Mus musculus Tdh – L-threonine 3-dehydrogenase, mitochondrial [Q8K3F7]

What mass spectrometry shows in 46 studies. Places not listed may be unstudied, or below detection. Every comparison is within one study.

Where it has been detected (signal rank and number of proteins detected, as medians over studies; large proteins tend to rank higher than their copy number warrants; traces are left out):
  gastruloids [no. 130 of 5000 (1 study)]
  CGR8 cells [no. 160 of 6000 (1 study)]
  embryonic stem cells [no. 240 of 5000 (25 studies, middle half 140 to 590)]
  pluripotent stem cells [no. 910 of 7000 (1 study)]
  paw skin [no. 1400 of 6900 (2 studies, 1200 to 1600)]
  embryo [no. 1500 of 5700 (1 study)]
  pancreas [no. 2200 of 7900 (1 study)]
  back skin [no. 1500 of 3600 (1 study)]
  blastocyst [no. 2500 of 5200 (2 studies, 2200 to 2800)]
  MII oocytes [no. 3000 of 5200 (2 studies, 2800 to 3300)]
  late 1-cell embryo [no. 3400 of 5200 (2 studies, 3300 to 3600)]

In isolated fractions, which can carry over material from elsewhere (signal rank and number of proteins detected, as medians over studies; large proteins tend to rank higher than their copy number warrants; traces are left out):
  stem cells, chromatin [no. 210 of 4300 (1 study)]
  embryonic stem cells, cytosol [no. 320 of 3300 (1 study)]
  embryonic stem cells, cell surface [no. 180 of 1000 (1 study)]
  embryonic stem cells, nucleus [no. 440 of 5400 (2 studies, 95 to 780)]
  embryonic stem cells, nuclear extract [no. 350 of 3200 (2 studies, 260 to 450)]
  embryonic stem cells, mitotic chromosomes [no. 380 of 3100 (1 study)]
  pluripotent stem cells, chromatin [no. 740 of 5600 (1 study)]
  embryonic stem cells, chromatin [no. 1100 of 6100 (2 studies, 900 to 1400)]

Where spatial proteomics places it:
  mitochondrion [E14TG2a cells]

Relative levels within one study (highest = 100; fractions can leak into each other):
  blastocyst 100, morula 90, late 1-cell embryo 61, MII oocytes 57, down to late 2-cell embryo 49
  paw skin 100

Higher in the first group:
  activated OT-1 CD8 T cells expanded in culture from mouse lymph nodes, fixed and sorted by cell cycle phase; late G1 (high phospho-Rb) vs G0/early G1 (low phospho-Rb): 9.9x (n=3)
  mouse embryonic fibroblasts and early iPSC colonies during reprogramming with Yamanaka factors; day 3 vs day 0 of reprogramming, wild-type: quantified only in WT day 3 (n=3)
  mouse embryonic fibroblasts and early iPSC colonies during reprogramming with Yamanaka factors; day 3 vs day 0 of reprogramming, CYLD-deficient: quantified only in KO day 3 (n=3)
  46C mouse embryonic stem cells; 2i + LIF medium vs serum + LIF medium: 2x (n=2)
  mouse CCE embryonic stem cells; wild-type LSD1 rescue vs Lsd1 knockout: 1.6x (n=4)
  mouse CCE embryonic stem cells; catalytic-mutant LSD1 (A540E/K662A) rescue vs Lsd1 knockout: 2.1x (n=4)
  neural stem cells differentiated in culture from mouse E14 embryonic stem cells; Mettl9 knockout vs wild type: quantified only in Mettl9 KO (n=3)
  back skin of adult mice; imiquimod with vehicle gel vs vehicle gel only: 2.1x (n=6)

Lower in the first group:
  single pre-implantation mouse embryos; mTOR inhibitor (5 days) vs normal E4.5: 1.9x (n=4)
  mouse embryonic fibroblasts and early iPSC colonies during reprogramming with Yamanaka factors; CYLD-deficient vs wild-type, day 3 of reprogramming: 1.9x (n=3)
  mouse embryonic fibroblasts and early iPSC colonies during reprogramming with Yamanaka factors; CYLD-deficient vs wild-type, day 4 of reprogramming: 1.9x (n=3)
  mouse embryonic stem cells (E14TG2a) differentiated towards epiblast-like cells; 24 h of epiblast-like cell induction vs untreated: 1.5x (n=4)
  mouse embryonic stem cells (E14TG2a) differentiated towards epiblast-like cells; 48 h of epiblast-like cell induction vs untreated: 3.8x (n=4)
  mouse embryonic stem cells (E14TG2a) differentiated towards epiblast-like cells; 72 h of epiblast-like cell induction vs untreated: 12x (n=4)
  mouse E14Tg2a embryonic stem cells; serum/LIF steady state vs 2iL ground state: 2.4x (n=3)
  mouse E14Tg2a embryonic stem cells; epiblast-like stem cells (72 h) vs 2iL ground state: 12x (n=3)
  mouse E14Tg2a embryonic stem cells; 2iL to serum/LIF for 1 day vs 2iL: 2.4x (n=3)
  mouse E14Tg2a embryonic stem cells; 2iL to serum/LIF for 3 days vs 2iL: 5x (n=3); this study has 2 more such comparisons
  mouse CCE embryonic stem cells; Lsd1 knockout vs wild type: 1.5x (n=4)
  epiblast-like cells differentiated for 48 h from mouse J1 embryonic stem cells vs naive mouse J1 embryonic stem cells cultured in 2i/LIF; epiblast-like cells (48 h differentiation) vs naive embryonic stem cells, both wild type: 5.4x (n=3)
  mouse embryonic stem cell-derived gastruloids; 48 h vs 0 h: 1.9x (n=3)
  mouse embryonic stem cell-derived gastruloids; 72 h vs 0 h: 2.4x (n=3)
  mouse embryonic stem cell-derived gastruloids; 96 h vs 0 h: 4.1x (n=3)
  mouse embryonic stem cell-derived gastruloids; 120 h vs 0 h: 5.2x (n=3)

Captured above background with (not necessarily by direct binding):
  EU-RNA click-chemistry pull-downs from mouse embryonic stem cells; EU-labelled vs no-EU control, 0 h of NANOG degradation: quantified only in EU 0 h (n=3)
  EU-RNA click-chemistry pull-downs from mouse embryonic stem cells; EU-labelled vs no-EU control, 2 h of NANOG degradation: quantified only in EU 2 h (n=3)

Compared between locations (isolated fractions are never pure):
  Mus musculus; cTECs vs mTECs: 2.9x lower (n=3)
  FACS-sorted cells from mouse embryonic stem cell-derived gastruloids; BFP-positive vs reporter-negative cells: 39x higher (n=3)
  FACS-sorted cells from mouse embryonic stem cell-derived gastruloids; GFP-positive vs reporter-negative cells: 8.3x lower (n=3)